## Sus scrofa XP_005664319.2 (ubiquitin-conjugating enzyme E2 N)

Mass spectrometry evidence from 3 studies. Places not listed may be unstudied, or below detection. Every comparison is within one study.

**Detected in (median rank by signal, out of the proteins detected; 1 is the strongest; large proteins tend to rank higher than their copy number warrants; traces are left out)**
muscle satellite cells  rank 340 of 2700 (1 study)
skeletal muscle  rank 460 of 1800 (2 studies, 430 to 490)
skeletal muscle (upper arm)  rank 470 of 1600 (1 study)
skeletal muscle (thigh)  rank 500 of 1700 (1 study)
biceps femoris muscle  rank 360 of 910 (1 study)
triceps brachii muscle  rank 400 of 950 (1 study)
heart  rank 520 of 1300 (2 studies, 490 to 560)